Homo sapiens Protein eva-1 homolog A (EVA1A)

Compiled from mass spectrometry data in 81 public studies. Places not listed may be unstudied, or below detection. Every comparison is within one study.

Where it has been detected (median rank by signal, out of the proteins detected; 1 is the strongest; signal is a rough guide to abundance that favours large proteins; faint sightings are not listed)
* primary hepatocytes; no. 1600 of 5400 (2 studies, 1400 to 1900)
* LPS141 cells; no. 1800 of 6600 (1 study)
* liver; no. 1600 of 4900 (9 studies, middle half 1600 to 2100)
* VL-17A cells; no. 1900 of 6100 (1 study)
* U2OS cells; no. 2600 of 7600 (3 studies, 2100 to 3600)
* melanoma cells; no. 2800 of 7400 (1 study)
* kidney; no. 2700 of 6400 (1 study)
* DKFZ-BT40 cells; no. 2700 of 5600 (1 study)
* HepG2 cells; no. 3300 of 7800 (12 studies, middle half 2500 to 4300)
* skin fibroblasts; no. 3600 of 7300 (2 studies, 2200 to 5000)
* HUVEC-CS cells; no. 3200 of 5900 (1 study)
* IMR-90 cells; no. 4000 of 7500 (1 study)
* GAMG cells; no. 4100 of 7400 (1 study)
* SK-MEL-2 cells; no. 4000 of 6600 (1 study)
* blood outgrowth endothelial cells; no. 4600 of 8300 (1 study)
* SK-MEL-28 cells; no. 5400 of 11000 (1 study)
* endothelial colony forming cells; no. 4800 of 8300 (1 study)
* lung adenocarcinoma cells; no. 4600 of 7100 (2 studies, 3600 to 5600)
* A549 cells; no. 5400 of 9300 (3 studies, 4100 to 5900)
* lung endothelial cells; no. 5200 of 8500 (1 study)
* mesenchymal stem cells; no. 4700 of 6800 (1 study)
* SW480 cells; no. 4900 of 7500 (2 studies, 4000 to 5800)
* MCF10A cells; no. 4900 of 7300 (2 studies, 4600 to 5100)
* HT-1080 cells; no. 5400 of 8500 (2 studies, 5200 to 5600)
* HEK293 cells; no. 6800 of 11000 (1 study)
* PC-3 cells; no. 6300 of 9000 (1 study)
* kidney tubular epithelial cells; no. 6300 of 9200 (1 study)

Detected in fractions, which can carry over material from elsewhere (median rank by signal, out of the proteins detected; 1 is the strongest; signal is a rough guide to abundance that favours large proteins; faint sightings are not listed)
* 786-O cells, extracellular vesicles; no. 110 of 690 (1 study)
* OMM2.5 cells, extracellular vesicles; no. 230 of 1600 (1 study)
* ARPE-19 cells, extracellular vesicles; no. 240 of 1700 (1 study)
* MIHA cells, extracellular vesicles; no. 460 of 1800 (1 study)
* A549 cells, early endosomes (Homo sapiens with Influenza A virus); no. 1100 of 7400 (1 study)
* A549 cells, late endosomes (Homo sapiens with Influenza A virus); no. 1300 of 7200 (1 study)
* IMR-90 cells, soluble fraction; no. 1800 of 7100 (1 study)
* IMR-90 cells, insoluble fraction; no. 1800 of 7300 (1 study)

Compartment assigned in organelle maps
* cytoplasm (UniProt gives endoplasmic reticulum and lysosome); MRC-5 cells, fibroblasts
* plasma membrane (UniProt gives endoplasmic reticulum and lysosome); SGBS preadipocytes

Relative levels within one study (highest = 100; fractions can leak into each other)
* BT-549 cells 100, HCC70 cells 49, HCC1937 cells 45, HCC1187 cells 32, down to MCF7 cells 17
* HCC1143 cells 100, MDA-MB-157 cells 72, BT-20 cells 50, HCC38 cells 36, down to T47D cells 17
* SH-4 cells 100, SK-MEL-1 cells 69, RPMI-7951 cells 44, SK-MEL-3 cells 41, down to G-361 cells 39
* HLE cells 100, HLF cells 63, SNU-182 cells 40, HepG2 cells 39, down to SNU-387 cells 8
* HLE cells 100, HLF cells 63, PH5CH-LTm cells 59, SNU-182 cells 40, down to SNU-387 cells 8
* GIN31 cells 100
* GIN31 cells membranes 100, GIN8 cells membranes 31
* fractions of MDA-MB-231 cells: small extracellular vesicles 100, blebbisomes 7

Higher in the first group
* osteogenic induction for 14 days vs growth medium (day 0), mock control cells [human ASC/TERT1 adipose-derived mesenchymal stem cells carrying an empty vector]: 2.2× (n=3)
* invasive carcinoma vs FOXJ1-negative epithelium [laser-microdissected epithelial cells from human fallopian tube lesions and high-grade serous carcinoma]: 2.7× (n=6)
* HSV-1 infection 36 h vs 0 h [human gingival fibroblasts cultured in vitro]: 1.6× (n=3)
* narciclasine (24 h) vs DMSO [human HMC3 microglial cells]: 2.3× (n=3)
* Torin2 (24 h) vs DMSO [human HMC3 microglial cells]: 2.4× (n=3)
* NCGC-6782 (1 µM, 24 h) vs DMSO [human HT-1080 cells]: 2× (n=4)
* iPSC-derived endothelial cells (day 21) vs undifferentiated iPSCs [human iPSC-derived endothelial cells vs human induced pluripotent stem cells]: quantified only in iEC (n=3)
* passage 0 vs day 17 of differentiation [human induced pluripotent stem cells differentiated into keratinocytes in culture]: 1.7× (n=5)
* palbociclib (7 days) vs DMSO, in serum-containing medium [human MDA-MB-231 breast cancer cells]: 1.5× (n=2)
* palbociclib (7 days) vs DMSO, serum-free medium for the last 24 h [human MDA-MB-231 breast cancer cells]: 1.5× (n=3)
* 10 µM TBBPA vs DMSO (8 days) [in vitro differentiated human SGBS adipocytes]: 3× (n=4)
* 100 mM ethanol for 48 h vs untreated [human VL-17A cells (HepG2 derivative overexpressing alcohol dehydrogenase and CYP2E1)]: 1.7× (n=5)

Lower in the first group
* bone metastatic 786-O BM vs parental 786-O luc [extracellular vesicles from culture supernatant of human 786-O luciferase-expressing renal cell carcinoma cells]: 3.9× (n=3)
* influenza A virus infection (18 h) vs mock [human A549 cells]: 1.9× (n=3)
* STBD1 siRNA knockdown vs control siRNA [human clear cell renal cell carcinoma (ccRCC) cell line cells]: 1.6× (n=3)
* serum starvation (0.01% FBS, 1 day) vs complete medium [proliferative early-passage human IMR90 lung fibroblasts]: 2.2× (n=3)
* iPSC 201B7 vs parental dermal fibroblasts [human induced pluripotent stem cells 201B7 vs human dermal fibroblasts HDF1388 in culture]: quantified only in Fibroblasts (n=3)
* hepatocellular carcinoma tumor vs adjacent non-tumor tissue [liver tissue from patients with hepatocellular carcinoma]: 2.2× (n=124)
* WEHI-092 (6 h) vs DMSO [human MDA-MB-231 breast cancer cells]: 1.9× (n=5)
* temozolomide for 13 days vs untreated [human U251 glioblastoma cells under continuous temozolomide treatment]: 3.2× (n=5)

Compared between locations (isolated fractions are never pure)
* blood outgrowth endothelial cells vs umbilical vein endothelial cells, both untreated [Homo sapiens]: 2.2× higher (n=3)
* P1 subpopulation vs unfractionated bulk sEVs [Homo sapiens cardiac progenitor cells extracellular vesicles]: 1.7× higher (n=4)
* P2 subpopulation vs unfractionated bulk sEVs [Homo sapiens cardiac progenitor cells extracellular vesicles]: 2.6× higher (n=4)
* nuclear vs cytoplasmic fraction, mock-infected [Homo sapiens foreskin fibroblasts]: 3× higher (n=3)
* HepG2 cells vs PH5CH hepatocytes [Homo sapiens]: 1.6× higher (n=3)
* HLE cells vs PH5CH hepatocytes [Homo sapiens]: 3.3× higher (n=3)

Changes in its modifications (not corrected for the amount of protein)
* S114 phosphorylation (Q9H8M9): 10% serum (10 min) vs untreated [human cardiac myocytes (HCM) in culture]: 2.1× lower (n=4)
* S114 phosphorylation (Q9H8M9): osimertinib-resistant AZR3 vs sensitive parental, both treated with 50 nM osimertinib for 1 h [human H1975 lung adenocarcinoma cells]: 5.3× higher (n=3)
* S114 phosphorylation (Q9H8M9): osimertinib-resistant AZR4 vs sensitive parental, both treated with 50 nM osimertinib for 1 h [human H1975 lung adenocarcinoma cells]: 13× higher (n=3)
* S114 phosphorylation (Q9H8M9): 10% serum (10 min) vs untreated [human HaCaT cells]: 1.5× lower (n=4)
* S114 phosphorylation (Q9H8M9): 10% serum (10 min) vs untreated [human ML-1 cells]: 1.7× lower (n=4)
* S114 phosphorylation (Q9H8M9): DYRK1B-SFB overexpression (doxycycline, 36 h) vs DYRK1B control line [human RPE1 epithelial cells]: 1.6× higher (n=2)
* S114 phosphorylation (Q9H8M9): DYRK1A(WT)-SFB overexpression vs parental [human RPE-1 retinal pigment epithelial cells]: 2.1× higher (n=4)
* S114 phosphorylation (Q9H8M9): kinase-dead DYRK1A(K188R)-SFB vs wild-type DYRK1A-SFB overexpression [human RPE-1 retinal pigment epithelial cells]: 2.8× lower (n=4)
* S114 phosphorylation (Q9H8M9): 2 µM rosiglitazone vs solvent control [differentiated human SGBS adipocytes at day 12]: 6.6× lower (n=4)
* S114 phosphorylation (Q9H8M9): differentiated adipocytes (solvent) vs preadipocytes [differentiated human SGBS adipocytes at day 12 vs human SGBS preadipocytes]: 3.8× higher (n=4)
* S114 phosphorylation (Q9H8M9): SCF (8 min) vs untreated [human skin-derived mast cells cultured from skin]: 2.3× lower (n=3)
* S114 phosphorylation (Q9H8M9): SCF (30 min) vs untreated [human skin-derived mast cells cultured from skin]: 3.7× lower (n=3)
* S114 phosphorylation (Q9H8M9): SCF (8 min) vs untreated [human skin-derived mast cells cultured from foreskin tissue]: 3.7× lower (n=3)
* S114 phosphorylation (Q9H8M9): SCF (30 min) vs untreated [human skin-derived mast cells cultured from foreskin tissue]: 3.7× lower (n=3)
* S114 phosphorylation (Q9H8M9): LB-100 (4 µM, 12 h) vs untreated [human SW-480 colorectal adenocarcinoma cells]: 3.1× lower (n=4)
* S114 phosphorylation (Q9H8M9): hypoxia and glucose deprivation vs normoxia and glucose-replete [human T24 bladder cancer cells]: 2.1× higher (n=3)